Title: Candida albicans PHO84 (Phosphate transporter)

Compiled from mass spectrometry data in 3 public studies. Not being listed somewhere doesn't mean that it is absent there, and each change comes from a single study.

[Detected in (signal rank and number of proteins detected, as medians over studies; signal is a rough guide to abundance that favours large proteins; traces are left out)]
- cultured cells [rank 680 of 4300 (1 study)]
- bone marrow-derived macrophages (Mus musculus with Candida albicans) [rank 2800 of 9300 (1 study)]

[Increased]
- Lee medium vs YNB minimal medium, in Candida albicans SC5314 cells: 3.5-fold (n=4)
- gid4 deletion vs wild type, 60 min copper stress, in Candida albicans cells: 1.6-fold (n=2)

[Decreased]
- 15 min copper stress vs before copper, wild type, in Candida albicans cells: 2.4-fold (n=3)
- 60 min copper stress vs before copper, wild type, in Candida albicans cells: 6.5-fold (n=2)